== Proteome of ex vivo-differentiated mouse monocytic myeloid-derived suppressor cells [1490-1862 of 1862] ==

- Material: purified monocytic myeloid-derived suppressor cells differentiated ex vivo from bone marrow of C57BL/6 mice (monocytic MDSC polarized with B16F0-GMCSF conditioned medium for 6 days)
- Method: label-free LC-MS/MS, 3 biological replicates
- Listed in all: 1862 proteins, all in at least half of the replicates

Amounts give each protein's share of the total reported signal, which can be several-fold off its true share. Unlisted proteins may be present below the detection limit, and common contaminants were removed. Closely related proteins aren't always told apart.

1490. Sephs1 (Selenide, water dikinase 1) — 12 ppm
1491. Lamtor2 (Ragulator complex protein LAMTOR2) — 12 ppm
1492. Pitrm1 (Presequence protease, mitochondrial) — 12 ppm
1493. Usp4 (Ubiquitin carboxyl-terminal hydrolase 4) — 12 ppm
1494. Tomm40 (Mitochondrial import receptor subunit TOM40 homolog) — 12 ppm
1495. Vps26a (Vacuolar protein sorting-associated protein 26A) — 12 ppm
1496. Edf1 (Endothelial differentiation-related factor 1) — 12 ppm
1497. Sf3b3 (Splicing factor 3B subunit 3) — 12 ppm
1498. Swap70 (Switch-associated protein 70) — 12 ppm
1499. Nuggc (Nuclear GTPase SLIP-GC) — 12 ppm, seen in 2 of 3
1500. Nrp1 (Neuropilin-1) — 12 ppm
1501. Atxn2l (Ataxin-2-like protein) — 12 ppm
1502. Carhsp1 (Calcium-regulated heat stable protein 1) — 12 ppm
1503. Acadm (Medium-chain specific acyl-CoA dehydrogenase, mitochondrial) — 11 ppm
1504. Atl3 (Atlastin-3) — 11 ppm
1505. Prrc1 (Protein PRRC1) — 11 ppm
1506. Selenbp1 (Methanethiol oxidase) — 11 ppm
1507. Sdhb (Succinate dehydrogenase [ubiquinone] iron-sulfur subunit, mitochondrial) — 11 ppm
1508. Cnksr2 (Connector enhancer of kinase suppressor of ras 2) — 11 ppm
1509. Rps27 (Small ribosomal subunit protein eS27) — 11 ppm
1510. Psmd6 (26S proteasome non-ATPase regulatory subunit 6) — 11 ppm
1511. Cd38 (ADP-ribosyl cyclase/cyclic ADP-ribose hydrolase 1) — 11 ppm
1512. Pspc1 (Paraspeckle component 1) — 11 ppm
1513. Plekho2 (Pleckstrin homology domain-containing family O member 2) — 11 ppm
1514. Aldh3a2 (Aldehyde dehydrogenase family 3 member A2) — 11 ppm
1515. G3bp2 (Ras GTPase-activating protein-binding protein 2) — 11 ppm
1516. Lsm6 (U6 snRNA-associated Sm-like protein LSm6) — 11 ppm
1517. Ndufs8 (NADH dehydrogenase [ubiquinone] iron-sulfur protein 8, mitochondrial) — 11 ppm
1518. ENV1 (MLV-related proviral Env polyprotein) — 11 ppm
1519. Ptgr3 (Prostaglandin reductase-3) — 11 ppm
1520. Nfkb1 (Nuclear factor NF-kappa-B p105 subunit) — 11 ppm
1521. Pi4k2a (Phosphatidylinositol 4-kinase type 2-alpha) — 11 ppm
1522. Pld4 (5'-3' exonuclease PLD4) — 10 ppm
1523. Ptpn18 (Tyrosine-protein phosphatase non-receptor type 18) — 10 ppm
1524. Ndufb1 (NADH dehydrogenase [ubiquinone] 1 beta subcomplex subunit 1) — 10 ppm, seen in 2 of 3
1525. Napg (Gamma-soluble NSF attachment protein) — 10 ppm
1526. Syap1 (Synapse-associated protein 1) — 10 ppm
1527. Hm13 (Signal peptide peptidase) — 10 ppm
1528. Cnot1 (CCR4-NOT transcription complex subunit 1) — 10 ppm
1529. Ikbkb (Inhibitor of nuclear factor kappa-B kinase subunit beta) — 10 ppm
1530. Cad (Multifunctional protein CAD) — 10 ppm
1531. Ppp1ca (Serine/threonine-protein phosphatase PP1-alpha catalytic subunit) — 10 ppm
1532. Rpl14 (Large ribosomal subunit protein eL14) — 10 ppm, seen in 2 of 3
1533. Dok3 (Docking protein 3) — 10 ppm
1534. Cpne2 (Copine-2) — 10 ppm
1535. Nqo1 (NAD(P)H dehydrogenase [quinone] 1) — 10 ppm
1536. Dync1i2 (Cytoplasmic dynein 1 intermediate chain 2) — 10 ppm
1537. Ptpn11 (Tyrosine-protein phosphatase non-receptor type 11) — 10 ppm
1538. Ndufa10 (NADH dehydrogenase [ubiquinone] 1 alpha subcomplex subunit 10, mitochondrial) — 9.9 ppm
1539. Ufd1 (Ubiquitin recognition factor in ER-associated degradation protein 1) — 9.9 ppm
1540. Atg3 (Ubiquitin-like-conjugating enzyme ATG3) — 9.8 ppm
1541. Luc7l2 (Putative RNA-binding protein Luc7-like 2) — 9.7 ppm
1542. Sap18 (Histone deacetylase complex subunit SAP18) — 9.7 ppm
1543. Gdi1 (Rab GDP dissociation inhibitor alpha) — 9.6 ppm, seen in 2 of 3
1544. Rufy1 (RUN and FYVE domain-containing protein 1) — 9.6 ppm
1545. Mat2b (Methionine adenosyltransferase 2 subunit beta) — 9.6 ppm
1546. Lpxn (Leupaxin) — 9.6 ppm
1547. Sub1 (Activated RNA polymerase II transcriptional coactivator p15) — 9.6 ppm
1548. Edc4 (Enhancer of mRNA-decapping protein 4) — 9.5 ppm
1549. Spr (Sepiapterin reductase) — 9.4 ppm
1550. Sec23ip (SEC23-interacting protein) — 9.4 ppm
1551. Stx12 (Syntaxin-12) — 9.4 ppm
1552. Rock1 (Rho-associated protein kinase 1) — 9.3 ppm
1553. Naa15 (N-alpha-acetyltransferase 15, NatA auxiliary subunit) — 9.3 ppm
1554. Btk (Tyrosine-protein kinase BTK) — 9.3 ppm
1555. Plcb3 (1-phosphatidylinositol 4,5-bisphosphate phosphodiesterase beta-3) — 9.1 ppm
1556. Lpl (Lipoprotein lipase) — 9.1 ppm
1557. Shmt1 (Serine hydroxymethyltransferase, cytosolic) — 9.1 ppm
1558. Nmral1 (NmrA-like family domain-containing protein 1) — 9.1 ppm
1559. Nt5c2 (Cytosolic purine 5'-nucleotidase) — 9.1 ppm
1560. Pdcd11 (Protein RRP5 homolog) — 9 ppm
1561. Mpc2 (Mitochondrial pyruvate carrier 2) — 8.8 ppm
1562. Ech1 (Delta(3,5)-Delta(2,4)-dienoyl-CoA isomerase, mitochondrial) — 8.8 ppm
1563. Lap3 (Cytosol aminopeptidase) — 8.8 ppm
1564. Usp7 (Ubiquitin carboxyl-terminal hydrolase 7) — 8.8 ppm
1565. Cggbp1 (CGG triplet repeat-binding protein 1) — 8.7 ppm
1566. Nipsnap2 (Protein NipSnap homolog 2) — 8.7 ppm
1567. Rab3gap2 (Rab3 GTPase-activating protein non-catalytic subunit) — 8.7 ppm
1568. Myo18a (Unconventional myosin-XVIIIa) — 8.6 ppm
1569. Htra2 (Serine protease HTRA2, mitochondrial) — 8.6 ppm
1570. Cpt1a (Carnitine O-palmitoyltransferase 1, liver isoform) — 8.5 ppm
1571. Golga4 (Golgin subfamily A member 4) — 8.4 ppm
1572. Gna13 (Guanine nucleotide-binding protein subunit alpha-13) — 8.3 ppm
1573. Oas1a (2'-5'-oligoadenylate synthase 1A) — 8.3 ppm
1574. Pdxdc1 (Pyridoxal-dependent decarboxylase domain-containing protein 1) — 8.3 ppm
1575. Bst1 (ADP-ribosyl cyclase/cyclic ADP-ribose hydrolase 2) — 8.3 ppm, seen in 2 of 3
1576. Cryzl1 (Quinone oxidoreductase-like protein 1) — 8.2 ppm
1577. Zc3hav1 (Zinc finger CCCH-type antiviral protein 1) — 8.2 ppm
1578. Coro2a (Coronin-2A) — 8.2 ppm
1579. Epdr1 (Mammalian ependymin-related protein 1) — 8.2 ppm
1580. Wdr5 (WD repeat-containing protein 5) — 8.2 ppm
1581. Sphk2 (Sphingosine kinase 2) — 8.1 ppm
1582. Chchd3 (MICOS complex subunit Mic19) — 8.1 ppm
1583. Tbc1d9b (TBC1 domain family member 9B) — 8 ppm, seen in 2 of 3
1584. Rigi (Antiviral innate immune response receptor RIG-I) — 8 ppm
1585. Sec11a (Signal peptidase complex catalytic subunit SEC11A) — 8 ppm
1586. Abcc1 (Multidrug resistance-associated protein 1) — 8 ppm
1587. Trmt112 (Multifunctional methyltransferase subunit TRM112-like protein) — 7.9 ppm
1588. Alad (Delta-aminolevulinic acid dehydratase) — 7.8 ppm
1589. Sart1 (U4/U6.U5 tri-snRNP-associated protein 1) — 7.8 ppm
1590. Snw1 (SNW domain-containing protein 1) — 7.8 ppm
1591. Itga5 (Integrin alpha-5) — 7.8 ppm
1592. Acsl4 (Long-chain-fatty-acid--CoA ligase 4) — 7.8 ppm
1593. Cers2 (Ceramide synthase 2) — 7.7 ppm
1594. Slc7a8 (Large neutral amino acids transporter small subunit 2) — 7.7 ppm
1595. Rps24 (Small ribosomal subunit protein eS24) — 7.7 ppm
1596. Kpna3 (Importin subunit alpha-4) — 7.7 ppm
1597. Srsf5 (Serine/arginine-rich splicing factor 5) — 7.7 ppm
1598. Rap2b (Ras-related protein Rap-2b) — 7.6 ppm
1599. Ndufb10 (NADH dehydrogenase [ubiquinone] 1 beta subcomplex subunit 10) — 7.5 ppm
1600. Oas3 (2'-5'-oligoadenylate synthase 3) — 7.5 ppm
1601. Csf1r (Macrophage colony-stimulating factor 1 receptor) — 7.4 ppm
1602. Hsdl1 (Inactive hydroxysteroid dehydrogenase-like protein 1) — 7.4 ppm
1603. Cd2bp2 (CD2 antigen cytoplasmic tail-binding protein 2) — 7.4 ppm
1604. Rab3il1 (Guanine nucleotide exchange factor for Rab-3A) — 7.3 ppm
1605. Ptpn12 (Tyrosine-protein phosphatase non-receptor type 12) — 7.3 ppm
1606. Ccdc124 (Coiled-coil domain-containing protein 124) — 7.3 ppm
1607. Ddx56 (Probable ATP-dependent RNA helicase DDX56) — 7.2 ppm
1608. Arhgef2 (Rho guanine nucleotide exchange factor 2) — 7.2 ppm
1609. Rad23b (UV excision repair protein RAD23 homolog B) — 7.1 ppm
1610. Cdk2 (Cyclin-dependent kinase 2) — 7 ppm
1611. Mapkapk2 (MAP kinase-activated protein kinase 2) — 7 ppm
1612. Smchd1 (Structural maintenance of chromosomes flexible hinge domain-containing protein 1) — 7 ppm
1613. Mesd (LRP chaperone MESD) — 7 ppm
1614. Ilf2 (Interleukin enhancer-binding factor 2) — 6.9 ppm
1615. Lman2 (Vesicular integral-membrane protein VIP36) — 6.9 ppm
1616. Acad9 (Complex I assembly factor ACAD9, mitochondrial) — 6.9 ppm
1617. Dscam (Cell adhesion molecule DSCAM) — 6.9 ppm
1618. Acox3 (Peroxisomal acyl-coenzyme A oxidase 3) — 6.9 ppm
1619. Prdx3 (Thioredoxin-dependent peroxide reductase, mitochondrial) — 6.9 ppm
1620. Ppfibp2 (Liprin-beta-2) — 6.9 ppm
1621. Inppl1 (Phosphatidylinositol 3,4,5-trisphosphate 5-phosphatase 2) — 6.8 ppm
1622. Snrnp40 (U5 small nuclear ribonucleoprotein 40 kDa protein) — 6.8 ppm
1623. Psmd8 (26S proteasome non-ATPase regulatory subunit 8) — 6.8 ppm
1624. Aida (Axin interactor, dorsalization-associated protein) — 6.8 ppm
1625. Rbm25 (RNA-binding protein 25) — 6.6 ppm
1626. Rpap1 (RNA polymerase II-associated protein 1) — 6.6 ppm
1627. Abcd3 (ATP-binding cassette sub-family D member 3) — 6.6 ppm
1628. Ncln (BOS complex subunit NCLN) — 6.5 ppm
1629. Nomo1 (BOS complex subunit NOMO1) — 6.5 ppm
1630. Stxbp5 (Syntaxin-binding protein 5) — 6.5 ppm
1631. Golga2 (Golgin subfamily A member 2) — 6.5 ppm
1632. Nup93 (Nuclear pore complex protein Nup93) — 6.4 ppm
1633. Ppp1cc (Serine/threonine-protein phosphatase PP1-gamma catalytic subunit) — 6.3 ppm
1634. Mvd (Diphosphomevalonate decarboxylase) — 6.3 ppm, seen in 2 of 3
1635. Dusp3 (Dual specificity protein phosphatase 3) — 6.3 ppm
1636. Syne3 (Nesprin-3) — 6.3 ppm
1637. Fcho2 (F-BAR domain only protein 2) — 6.3 ppm
1638. Svil (Supervillin) — 6.2 ppm
1639. Vapb (Vesicle-associated membrane protein-associated protein B) — 6.2 ppm
1640. Manba (Beta-mannosidase) — 6 ppm
1641. Txndc12 (Thioredoxin domain-containing protein 12) — 5.9 ppm
1642. Ctbp1 (C-terminal-binding protein 1) — 5.9 ppm
1643. C1qc (Complement C1q subcomponent subunit C) — 5.9 ppm
1644. Rbm46 (Probable RNA-binding protein 46) — 5.8 ppm
1645. Rnf13 (E3 ubiquitin-protein ligase RNF13) — 5.8 ppm
1646. Drg2 (Developmentally-regulated GTP-binding protein 2) — 5.7 ppm
1647. Vps16 (Vacuolar protein sorting-associated protein 16 homolog) — 5.7 ppm
1648. Rpe (Ribulose-phosphate 3-epimerase) — 5.7 ppm
1649. Tmem214 (Transmembrane protein 214) — 5.6 ppm
1650. Etf1 (Eukaryotic peptide chain release factor subunit 1) — 5.6 ppm
1651. Qdpr (Dihydropteridine reductase) — 5.5 ppm
1652. Larp4b (La-related protein 4B) — 5.5 ppm
1653. Chchd6 (MICOS complex subunit Mic25) — 5.5 ppm
1654. Fam50a (Protein FAM50A) — 5.5 ppm
1655. Suclg2 (Succinate--CoA ligase [GDP-forming] subunit beta, mitochondrial) — 5.5 ppm
1656. Ubxn1 (UBX domain-containing protein 1) — 5.4 ppm
1657. Plaa (Phospholipase A-2-activating protein) — 5.4 ppm
1658. Ctps2 (CTP synthase 2) — 5.4 ppm
1659. Gstm5 (Glutathione S-transferase Mu 5) — 5.3 ppm, seen in 2 of 3
1660. Pip4k2a (Phosphatidylinositol 5-phosphate 4-kinase type-2 alpha) — 5.3 ppm
1661. Nup210 (Nuclear pore membrane glycoprotein 210) — 5.3 ppm
1662. Sacs (Sacsin) — 5.2 ppm
1663. Sbds (Ribosome maturation protein SBDS) — 5.1 ppm
1664. Pdha1 (Pyruvate dehydrogenase E1 component subunit alpha, somatic form, mitochondrial) — 5.1 ppm
1665. Ranbp2 (E3 SUMO-protein ligase RanBP2) — 5.1 ppm
1666. Snx4 (Sorting nexin-4) — 5.1 ppm, seen in 2 of 3
1667. Ccdc22 (Coiled-coil domain-containing protein 22) — 5 ppm
1668. Ikzf1 (DNA-binding protein Ikaros) — 5 ppm
1669. Lig1 (DNA ligase 1) — 5 ppm
1670. Dnmt1 (DNA (cytosine-5)-methyltransferase 1) — 5 ppm
1671. Tfrc (Transferrin receptor protein 1) — 4.9 ppm
1672. Casp1 (Caspase-1) — 4.9 ppm
1673. Mpst (3-mercaptopyruvate sulfurtransferase) — 4.9 ppm
1674. Ndufv2 (NADH dehydrogenase [ubiquinone] flavoprotein 2, mitochondrial) — 4.9 ppm
1675. Tap1 (Antigen peptide transporter 1) — 4.9 ppm, seen in 2 of 3
1676. Ifi211 (Interferon-activable protein 211) — 4.9 ppm
1677. Gosr2 (Golgi SNAP receptor complex member 2) — 4.9 ppm
1678. FAM120A (Constitutive coactivator of PPAR-gamma-like protein 1) — 4.8 ppm
1679. Cnpy2 (Protein canopy homolog 2) — 4.7 ppm
1680. Gga1 (ADP-ribosylation factor-binding protein GGA1) — 4.7 ppm
1681. Emc10 (ER membrane protein complex subunit 10) — 4.7 ppm
1682. Ppp1r21 (Protein phosphatase 1 regulatory subunit 21) — 4.7 ppm
1683. C3ar1 (C3a anaphylatoxin chemotactic receptor) — 4.7 ppm
1684. Sh3gl1 (Endophilin-A2) — 4.7 ppm
1685. Cbx1 (Chromobox protein homolog 1) — 4.6 ppm
1686. Irgm1 (Immunity-related GTPase family M protein 1) — 4.6 ppm
1687. Nolc1 (Nucleolar and coiled-body phosphoprotein 1) — 4.5 ppm
1688. Btn1a1 (Butyrophilin subfamily 1 member A1) — 4.5 ppm
1689. Hsph1 (Heat shock protein 105 kDa) — 4.5 ppm, seen in 2 of 3
1690. Acadvl (Very long-chain specific acyl-CoA dehydrogenase, mitochondrial) — 4.5 ppm
1691. Ddx21 (Nucleolar RNA helicase 2) — 4.5 ppm
1692. Nisch (Nischarin) — 4.5 ppm
1693. Hpse (Heparanase) — 4.4 ppm
1694. Slc25a10 (Mitochondrial dicarboxylate carrier) — 4.4 ppm
1695. Slc39a7 (Zinc transporter SLC39A7) — 4.4 ppm
1696. Tbc1d15 (TBC1 domain family member 15) — 4.4 ppm
1697. Hgs (Hepatocyte growth factor-regulated tyrosine kinase substrate) — 4.3 ppm
1698. Ppp1r18 (Phostensin) — 4.3 ppm
1699. Dpm1 (Dolichol-phosphate mannosyltransferase subunit 1) — 4.3 ppm
1700. Ndufa13 (NADH dehydrogenase [ubiquinone] 1 alpha subcomplex subunit 13) — 4.3 ppm, seen in 2 of 3
1701. Ranbp3 (Ran-binding protein 3) — 4.2 ppm, seen in 2 of 3
1702. Ifi35 (Interferon-induced 35 kDa protein homolog) — 4.2 ppm
1703. Alcam (CD166 antigen) — 4.2 ppm
1704. Hip1r (Huntingtin-interacting protein 1-related protein) — 4.2 ppm
1705. Vti1b (Vesicle transport through interaction with t-SNAREs homolog 1B) — 4.1 ppm
1706. Smarca4 (SWI/SNF-related matrix-associated actin-dependent regulator of chromatin subfamily A member 4) — 4.1 ppm, seen in 2 of 3
1707. Magt1 (Dolichyl-diphosphooligosaccharide--protein glycosyltransferase subunit MAGT1) — 4.1 ppm
1708. Gatd3 (Glutamine amidotransferase-like class 1 domain-containing protein 3, mitochondrial) — 4.1 ppm
1709. Ctbp2 (C-terminal-binding protein 2) — 4 ppm
1710. Slc37a2 (Glucose-6-phosphate exchanger SLC37A2) — 4 ppm
1711. Tm9sf4 (Transmembrane 9 superfamily member 4) — 4 ppm
1712. Ano6 (Anoctamin-6) — 4 ppm
1713. Eny2 (Transcription and mRNA export factor ENY2) — 3.9 ppm
1714. Bphl (Serine hydrolase BPHL) — 3.9 ppm
1715. Metap1 (Methionine aminopeptidase 1) — 3.9 ppm
1716. Pepd (Xaa-Pro dipeptidase) — 3.8 ppm
1717. Prkaa1 (5'-AMP-activated protein kinase catalytic subunit alpha-1) — 3.8 ppm, seen in 2 of 3
1718. Srprb (Signal recognition particle receptor subunit beta) — 3.8 ppm
1719. Dnajc10 (DnaJ homolog subfamily C member 10) — 3.8 ppm
1720. Epb41l2 (Band 4.1-like protein 2) — 3.8 ppm
1721. Csnk2a2 (Casein kinase II subunit alpha') — 3.8 ppm
1722. Degs1 (Sphingolipid delta(4)-desaturase DES1) — 3.8 ppm
1723. Mta1 (Metastasis-associated protein MTA1) — 3.7 ppm
1724. Afg3l2 (Mitochondrial inner membrane m-AAA protease component AFG3L2) — 3.7 ppm
1725. Abr (Active breakpoint cluster region-related protein) — 3.7 ppm
1726. Top1 (DNA topoisomerase 1) — 3.7 ppm, seen in 2 of 3
1727. Comt (Catechol O-methyltransferase) — 3.7 ppm
1728. Ist1 (IST1 homolog) — 3.6 ppm
1729. Ripk3 (Receptor-interacting serine/threonine-protein kinase 3) — 3.6 ppm
1730. Pon2 (Serum paraoxonase/arylesterase 2) — 3.6 ppm
1731. Faf1 (FAS-associated factor 1) — 3.5 ppm
1732. Prpf4 (U4/U6 small nuclear ribonucleoprotein Prp4) — 3.5 ppm, seen in 2 of 3
1733. Ppp1r7 (Protein phosphatase 1 regulatory subunit 7) — 3.5 ppm
1734. Arsb (Arylsulfatase B) — 3.4 ppm
1735. Ly9 (T-lymphocyte surface antigen Ly-9) — 3.4 ppm
1736. Rab5a (Ras-related protein Rab-5A) — 3.4 ppm, seen in 2 of 3
1737. Eif4a2 (Eukaryotic initiation factor 4A-II) — 3.3 ppm
1738. Plod3 (Multifunctional procollagen lysine hydroxylase and glycosyltransferase LH3) — 3.3 ppm
1739. Cmpk2 (UMP-CMP kinase 2, mitochondrial) — 3.3 ppm, seen in 2 of 3
1740. Srgap2 (SLIT-ROBO Rho GTPase-activating protein 2) — 3.3 ppm
1741. Polr2g (DNA-directed RNA polymerase II subunit RPB7) — 3.2 ppm
1742. Prcp (Lysosomal Pro-X carboxypeptidase) — 3.2 ppm
1743. Prpf31 (U4/U6 small nuclear ribonucleoprotein Prp31) — 3.2 ppm
1744. Jpt2 (Jupiter microtubule associated homolog 2) — 3.1 ppm
1745. Ints3 (Integrator complex subunit 3) — 3.1 ppm
1746. Acsf2 (Medium-chain acyl-CoA ligase ACSF2, mitochondrial) — 3 ppm
1747. Safb2 (Scaffold attachment factor B2) — 3 ppm
1748. Zc3h15 (Zinc finger CCCH domain-containing protein 15) — 2.9 ppm
1749. Pon3 (Serum paraoxonase/lactonase 3) — 2.9 ppm
1750. Gbp3 (Guanylate-binding protein 3) — 2.8 ppm
1751. Nmi (N-myc-interactor) — 2.8 ppm
1752. Atp6v0a1 (V-type proton ATPase 116 kDa subunit a 1) — 2.8 ppm
1753. Map2k3 (Dual specificity mitogen-activated protein kinase kinase 3) — 2.8 ppm, seen in 2 of 3
1754. Rrm2 (Ribonucleoside-diphosphate reductase subunit M2) — 2.7 ppm
1755. Adgre1 (Adhesion G protein-coupled receptor E1) — 2.6 ppm
1756. Smpdl3b (Acid sphingomyelinase-like phosphodiesterase 3b) — 2.5 ppm
1757. Uchl5 (Ubiquitin carboxyl-terminal hydrolase isozyme L5) — 2.5 ppm, seen in 2 of 3
1758. Tbxas1 (Thromboxane-A synthase) — 2.4 ppm
1759. Uchl1 (Ubiquitin carboxyl-terminal hydrolase isozyme L1) — 2.4 ppm
1760. Etfdh (Electron transfer flavoprotein-ubiquinone oxidoreductase, mitochondrial) — 2.4 ppm
1761. Sgta (Small glutamine-rich tetratricopeptide repeat-containing protein alpha) — 2.4 ppm
1762. Ufc1 (Ubiquitin-fold modifier-conjugating enzyme 1) — 2.4 ppm
1763. Dnajc3 (DnaJ homolog subfamily C member 3) — 2.3 ppm
1764. Opa1 (Dynamin-like GTPase OPA1, mitochondrial) — 2.3 ppm
1765. Slc4a7 (Sodium bicarbonate cotransporter 3) — 2.3 ppm
1766. Scarb2 (Lysosome membrane protein 2) — 2.3 ppm
1767. Akr1b8 (Aldose reductase-related protein 2) — 2.2 ppm
1768. Nop58 (Nucleolar protein 58) — 2.1 ppm
1769. Iqgap2 (Ras GTPase-activating-like protein IQGAP2) — 2.1 ppm
1770. Suclg1 (Succinate--CoA ligase [ADP/GDP-forming] subunit alpha, mitochondrial) — 2.1 ppm, seen in 2 of 3
1771. Nagk (N-acetyl-D-glucosamine kinase) — 2.1 ppm
1772. Fnbp1 (Formin-binding protein 1) — 2.1 ppm
1773. Hnrnpdl (Heterogeneous nuclear ribonucleoprotein D-like) — 2.1 ppm
1774. Rhoc (Rho-related GTP-binding protein RhoC) — 2 ppm
1775. Cyth4 (Cytohesin-4) — 2 ppm
1776. Pura (Transcriptional activator protein Pur-alpha) — 2 ppm
1777. Ssrp1 (FACT complex subunit SSRP1) — 2 ppm
1778. Urod (Uroporphyrinogen decarboxylase) — 2 ppm
1779. Ntmt1 (N-terminal Xaa-Pro-Lys N-methyltransferase 1) — 2 ppm, seen in 2 of 3
1780. Rcn2 (Reticulocalbin-2) — 2 ppm, seen in 2 of 3
1781. Erbin (Erbin) — 1.9 ppm
1782. Ctnnd1 (Catenin delta-1) — 1.9 ppm
1783. Acp2 (Lysosomal acid phosphatase) — 1.9 ppm, seen in 2 of 3
1784. Tsfm (Elongation factor Ts, mitochondrial) — 1.9 ppm, seen in 2 of 3
1785. Isoc2a (Isochorismatase domain-containing protein 2A) — 1.9 ppm
1786. Arhgap30 (Rho GTPase-activating protein 30) — 1.8 ppm
1787. Taok1 (Serine/threonine-protein kinase TAO1) — 1.8 ppm
1788. Eml6 (Echinoderm microtubule-associated protein-like 6) — 1.8 ppm
1789. Arl8b (ADP-ribosylation factor-like protein 8B) — 1.8 ppm
1790. Igf2r (Cation-independent mannose-6-phosphate receptor) — 1.8 ppm
1791. Ankfy1 (Rabankyrin-5) — 1.7 ppm
1792. Pccb (Propionyl-CoA carboxylase beta chain, mitochondrial) — 1.7 ppm
1793. Rbm17 (Splicing factor 45) — 1.7 ppm
1794. Larp1 (La-related protein 1) — 1.7 ppm, seen in 2 of 3
1795. Lrrc47 (Leucine-rich repeat-containing protein 47) — 1.7 ppm, seen in 2 of 3
1796. Wbp11 (WW domain-binding protein 11) — 1.6 ppm, seen in 2 of 3
1797. Usp8 (Ubiquitin carboxyl-terminal hydrolase 8) — 1.6 ppm, seen in 2 of 3
1798. Anln (Anillin) — 1.6 ppm
1799. Bod1l (Biorientation of chromosomes in cell division protein 1-like 1) — 1.5 ppm
1800. Ergic1 (Endoplasmic reticulum-Golgi intermediate compartment protein 1) — 1.5 ppm
1801. Ik (Protein Red) — 1.4 ppm, seen in 2 of 3
1802. Slc12a7 (Solute carrier family 12 member 7) — 1.4 ppm, seen in 2 of 3
1803. Nit1 (Deaminated glutathione amidase) — 1.4 ppm, seen in 2 of 3
1804. Mtarc2 (Mitochondrial amidoxime reducing component 2) — 1.4 ppm
1805. Sfxn3 (Sideroflexin-3) — 1.3 ppm
1806. Dcxr (L-xylulose reductase) — 1.3 ppm
1807. Rbm10 (RNA-binding protein 10) — 1.3 ppm
1808. Aldh16a1 (Aldehyde dehydrogenase family 16 member A1) — 1.3 ppm
1809. Gvin1 (Interferon-induced very large GTPase 1) — 1.3 ppm, seen in 2 of 3
1810. Washc5 (WASH complex subunit 5) — 1.3 ppm
1811. Fech (Ferrochelatase, mitochondrial) — 1.3 ppm
1812. Mapre2 (Microtubule-associated protein RP/EB family member 2) — 1.3 ppm
1813. Nes (Nestin) — 1.2 ppm, seen in 2 of 3
1814. Dck (Deoxycytidine kinase) — 1.2 ppm
1815. Eepd1 (Endonuclease/exonuclease/phosphatase family domain-containing protein 1) — 1.2 ppm
1816. Cd9 (CD9 antigen) — 1.2 ppm, seen in 2 of 3
1817. Pofut1 (GDP-fucose protein O-fucosyltransferase 1) — 1.2 ppm, seen in 2 of 3
1818. Arpc5l (Actin-related protein 2/3 complex subunit 5-like protein) — 1.2 ppm, seen in 2 of 3
1819. Decr1 (2,4-dienoyl-CoA reductase [(3E)-enoyl-CoA-producing], mitochondrial) — 1.2 ppm, seen in 2 of 3
1820. Tsg101 (Tumor susceptibility gene 101 protein) — 1.1 ppm
1821. Cryl1 (Lambda-crystallin homolog) — 1.1 ppm
1822. Cdk6 (Cyclin-dependent kinase 6) — 1.1 ppm
1823. Adk (Adenosine kinase) — 1.1 ppm
1824. Plxnb2 (Plexin-B2) — 1.1 ppm
1825. Rdh11 (Retinol dehydrogenase 11) — 1.1 ppm
1826. Cubn (Cubilin) — 1 ppm
1827. Ahcyl2 (Putative adenosylhomocysteinase 3) — 1 ppm, seen in 2 of 3
1828. Camk2d (Calcium/calmodulin-dependent protein kinase type II subunit delta) — 1 ppm, seen in 2 of 3
1829. Ddx42 (ATP-dependent RNA helicase DDX42) — 1 ppm
1830. Chtop (Chromatin target of PRMT1 protein) — 1 ppm
1831. Eps15 (Epidermal growth factor receptor substrate 15) — 0.99 ppm
1832. Atp5f1d (ATP synthase F(1) complex subunit delta, mitochondrial) — 0.85 ppm
1833. Ndufa5 (NADH dehydrogenase [ubiquinone] 1 alpha subcomplex subunit 5) — 0.74 ppm
1834. Ppp1r9b (Neurabin-2) — 0.73 ppm, seen in 2 of 3
1835. Itga6 (Integrin alpha-6) — 0.73 ppm
1836. Tmx3 (Protein disulfide-isomerase TMX3) — 0.67 ppm, seen in 2 of 3
1837. Mrps2 (Small ribosomal subunit protein uS2m) — 0.66 ppm
1838. Galc (Galactocerebrosidase) — 0.62 ppm, seen in 2 of 3
1839. Hat1 (Histone acetyltransferase type B catalytic subunit) — 0.59 ppm
1840. Msh2 (DNA mismatch repair protein Msh2) — 0.58 ppm, seen in 2 of 3
1841. Plod1 (Procollagen-lysine,2-oxoglutarate 5-dioxygenase 1) — 0.58 ppm
1842. Vps45 (Vacuolar protein sorting-associated protein 45) — 0.53 ppm
1843. H2-K1 (H-2 class I histocompatibility antigen, K-B alpha chain) — 0.51 ppm
1844. Git1 (ARF GTPase-activating protein GIT1) — 0.49 ppm, seen in 2 of 3
1845. Pld3 (5'-3' exonuclease PLD3) — 0.47 ppm
1846. Myef2 (Myelin expression factor 2) — 0.46 ppm
1847. Cep78 (Centrosomal protein of 78 kDa) — 0.46 ppm, seen in 2 of 3
1848. Nagpa (N-acetylglucosamine-1-phosphodiester alpha-N-acetylglucosaminidase) — 0.45 ppm, seen in 2 of 3
1849. Mtrex (Exosome RNA helicase MTR4) — 0.44 ppm
1850. Osbp (Oxysterol-binding protein 1) — 0.42 ppm, seen in 2 of 3
1851. Papss2 (Bifunctional 3'-phosphoadenosine 5'-phosphosulfate synthase 2) — 0.37 ppm, seen in 2 of 3
1852. C1qb (Complement C1q subcomponent subunit B) — 0.32 ppm
1853. Mrpl39 (Large ribosomal subunit protein mL39) — 0.31 ppm, seen in 2 of 3
1854. Ide (Insulin-degrading enzyme) — 0.26 ppm, seen in 2 of 3
1855. Hip1 (Huntingtin-interacting protein 1) — 0.24 ppm, seen in 2 of 3
1856. Grwd1 (Glutamate-rich WD repeat-containing protein 1) — 0.24 ppm, seen in 2 of 3
1857. Cmas (N-acylneuraminate cytidylyltransferase) — 0.22 ppm, seen in 2 of 3
1858. Idua (Alpha-L-iduronidase) — 0.22 ppm, seen in 2 of 3
1859. Aco1 (Cytoplasmic aconitate hydratase) — 0.17 ppm, seen in 2 of 3
1860. Fam136a (Protein FAM136A) — 0.16 ppm, seen in 2 of 3
1861. Tlr13 (Toll-like receptor 13) — 0.083 ppm, seen in 2 of 3
1862. Cd2ap (CD2-associated protein) — 0.076 ppm